Canis lupus CAAX prenyl protease (ZMPSTE24)

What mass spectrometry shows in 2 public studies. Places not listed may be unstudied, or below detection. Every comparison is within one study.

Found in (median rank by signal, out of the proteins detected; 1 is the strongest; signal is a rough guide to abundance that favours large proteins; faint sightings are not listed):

* MDCK cells (Canis lupus familiaris with Influenza A virus): no. 840 of 1300 (1 study)
* SI-6 cells (Canis lupus familiaris with Influenza A virus): no. 860 of 1300 (1 study)
* endothelial colony-forming cells: no. 2600 of 7200 (1 study)